# Trypanosoma cruzi Tc00.1047053508533.10 – DUF7623 domain-containing protein

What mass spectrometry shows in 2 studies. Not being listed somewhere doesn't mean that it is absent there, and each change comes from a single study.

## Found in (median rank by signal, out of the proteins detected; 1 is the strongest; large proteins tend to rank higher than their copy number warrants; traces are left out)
epimastigotes | no. 1300 of 7500 (1 study)
cultured cells | no. 1100 of 1900 (1 study)
cultured cells | no. 1300 of 1900 (1 study)
trypomastigotes | no. 1900 of 3400 (1 study)

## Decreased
amastigote vs epimastigote stage [Trypanosoma cruzi CL Brener parasites]: 2.9-fold (n=8)